A0A3Q2IDT4, purine-nucleoside phosphorylase in Equus caballus

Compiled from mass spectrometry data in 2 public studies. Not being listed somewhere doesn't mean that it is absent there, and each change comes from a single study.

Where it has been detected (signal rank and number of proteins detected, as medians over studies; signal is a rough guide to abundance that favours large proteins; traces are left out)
* superficial digital flexor tendon: #740 of 4600 (1 study)
* articular cartilage: #620 of 3000 (1 study)
* deep digital flexor tendon: #800 of 3900 (1 study)
* common digital extensor tendon: #850 of 3800 (1 study)